Title: PA3580 – Cys-tRNA(Pro)/Cys-tRNA(Cys) deacylase in Pseudomonas aeruginosa

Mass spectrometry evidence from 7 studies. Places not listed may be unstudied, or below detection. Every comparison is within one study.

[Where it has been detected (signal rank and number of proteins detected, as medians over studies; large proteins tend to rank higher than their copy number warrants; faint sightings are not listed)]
cultured cells (Pseudomonas aeruginosa with Pseudomonas phage WCHPA-P1): rank 970 of 3400 (1 study)
cultured cells: rank 1900 of 3500 (6 studies, 1300 to 1900)
cultured cells (Pseudomonas aeruginosa with Pseudomonas phage phiKZ): rank 2000 of 3300 (1 study)